Znf142 – Zinc finger protein 142, Mus musculus

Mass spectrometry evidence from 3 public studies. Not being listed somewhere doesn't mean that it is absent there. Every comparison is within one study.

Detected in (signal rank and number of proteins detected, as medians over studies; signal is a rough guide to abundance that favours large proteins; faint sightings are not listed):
  T cells; no. 3400 of 7400 (1 study)

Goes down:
  48 h of epiblast-like cell induction vs untreated — mouse embryonic stem cells (E14TG2a) differentiated towards epiblast-like cells — 1.8x (n=4)
  72 h of epiblast-like cell induction vs untreated — mouse embryonic stem cells (E14TG2a) differentiated towards epiblast-like cells — 3.7x (n=4)

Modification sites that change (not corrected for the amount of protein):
  S1107 phosphorylation (G5E869): HBSS starvation (1 h) vs fed DMEM, in ULK1-re-expressing cells — ULK1/ULK2 double knockout mouse embryonic fibroblasts — 1.7x lower (n=5)
  S882 phosphorylation (G5E869): HBSS starvation (1 h) vs fed DMEM, in ULK1-re-expressing cells — ULK1/ULK2 double knockout mouse embryonic fibroblasts — 1.7x lower (n=5)